## Centriolar satellite-associated tubulin polyglutamylase complex regulator 1 (CSTPP1), Homo sapiens

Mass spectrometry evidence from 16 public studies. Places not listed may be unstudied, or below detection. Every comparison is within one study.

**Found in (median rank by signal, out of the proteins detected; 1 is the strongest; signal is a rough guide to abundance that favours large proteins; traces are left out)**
- HEK293 cells  #4900 of 8700 (1 study)

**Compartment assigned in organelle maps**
- centrosome  HEK293 cells
- cytosol  HEK293 cells

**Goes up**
- cortical organoids (IDMA medium) vs undifferentiated iPSCs — 10-week cortical organoids differentiated from human induced pluripotent stem cells vs human induced pluripotent stem cells (UCLiOO017-A-1 line) — quantified only in IDMA organoid (n=3)
- 8 uM Bortezomib (4 h) vs untreated, proliferative cells — human IMR90 lung fibroblasts — 2.3× (n=4)
- 8 uM Bortezomib (4 h) vs untreated, senescent cells — human IMR90 lung fibroblasts — 2× (n=4)
- Ngn2-induced neurons (18 days) vs hiPSCs — human hiPSC-derived Ngn2-induced neurons vs human hiPSCs — 2.4× (n=2)
- day 10 of neuronal differentiation vs undifferentiated iPSCs — human KOLF2.1J iPSCs differentiated into neurons in culture — 2.4× (n=5)
- day 14 of neuronal differentiation vs undifferentiated iPSCs — human KOLF2.1J iPSCs differentiated into neurons in culture — 3.8× (n=5)
- day 21 of neuronal differentiation vs undifferentiated iPSCs — human KOLF2.1J iPSCs differentiated into neurons in culture — 4.2× (n=5)
- day 28 of neuronal differentiation vs undifferentiated iPSCs — human KOLF2.1J iPSCs differentiated into neurons in culture — 4× (n=5)

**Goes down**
- influenza A virus infection (18 h) vs mock — human A549 cells — 2.5× (n=3)
- doxycycline-induced SPG7 E409Q vs uninduced (DMSO) — human HEK cells with inducible His-tagged SPG7 — 1.7× (n=5)

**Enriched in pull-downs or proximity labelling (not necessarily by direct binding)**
- PIH1D1 BioID vs EGFP BioID, with FBS — streptavidin pull-downs of BioID-labelled proteins from human Flp-In T-REx 293 cells — 2.7× (n=3)
- RPAP3 BioID vs EGFP BioID, with FBS — streptavidin pull-downs of BioID-labelled proteins from human Flp-In T-REx 293 cells — 3× (n=3)
- RPAP3 BioID vs EGFP BioID, starvation — streptavidin pull-downs of BioID-labelled proteins from human Flp-In T-REx 293 cells — 2.6× (n=3)
- UXT BioID vs EGFP BioID, with FBS — streptavidin pull-downs of BioID-labelled proteins from human Flp-In T-REx 293 cells — 4.2× (n=3)
- UXT BioID vs EGFP BioID, starvation — streptavidin pull-downs of BioID-labelled proteins from human Flp-In T-REx 293 cells — 3.1× (n=3)
- AXL-BirA-HA pull-down vs BirA-HA alone, both stimulated with GAS6 — BioID streptavidin pull-downs from human HEK293 cells — quantified only in AXL bait GAS6 (n=3)
- EPHB6-BirA*-FLAG pull-down vs YFP-BirA*-FLAG control — streptavidin pull-downs from human Flp-In T-REx HEK293 cells expressing BirA* fusion proteins, treated with tetracycline and biotin — 12× (n=3)
- BirA*-LSD1 pull-down vs BirA*-NLS — streptavidin pull-downs from human HEK293T cells transiently expressing BirA* fusion proteins — 8.9× (n=3)
- HDAC1-BirA* pull-down vs BirA*-NLS — streptavidin pull-downs from human HEK293T cells transiently expressing BirA* fusion proteins — 9.7× (n=3)
- BirA*-CoREST1 pull-down vs BirA*-NLS — streptavidin pull-downs from human HEK293T cells transiently expressing BirA* fusion proteins — 6.3× (n=3)
- BirA*-PHF21A pull-down vs BirA*-NLS — streptavidin pull-downs from human HEK293T cells transiently expressing BirA* fusion proteins — 15× (n=3)
- EPHA2-BirA*-FLAG BioID vs YFP-BirA*-FLAG control — streptavidin pull-downs from human HEK293 T-REx cells expressing BirA*-FLAG fusions, induced with tetracycline and treated with biotin — 11× (n=3)
- MX2-TurboID fusion vs TurboID released from MX2 (T2A control), no interferon — streptavidin pull-downs of biotinylated proteins from human U87-MG cells expressing doxycycline-induced MX2 constructs with TurboID — quantified only in MX2 -IFN (n=4)

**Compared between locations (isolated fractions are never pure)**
- FOXJ1-positive vs FOXJ1-negative epithelium — laser-microdissected epithelial cells from human fallopian tube lesions and high-grade serous carcinoma — 1.8× higher (n=25)

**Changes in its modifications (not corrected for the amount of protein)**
- S304 phosphorylation (Q9H6J7): 10% serum (10 min) vs untreated — human cardiac myocytes (HCM) in culture — 2.7× lower (n=4)